== XP_001927971.1 – prostaglandin E synthase 2, Sus scrofa ==

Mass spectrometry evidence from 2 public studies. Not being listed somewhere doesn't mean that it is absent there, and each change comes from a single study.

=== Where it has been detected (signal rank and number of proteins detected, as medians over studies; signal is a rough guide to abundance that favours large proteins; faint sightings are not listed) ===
heart; no. 750 of 1300 (2 studies, 530 to 980)
skeletal muscle (upper arm); no. 940 of 1600 (1 study)
skeletal muscle; no. 910 of 1400 (1 study)
skeletal muscle (thigh); no. 1100 of 1700 (1 study)

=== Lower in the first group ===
DMD exon 52 deletion vs wild type, younger than 1 week, in skeletal muscle of domestic pigs: 1.7-fold (n=4)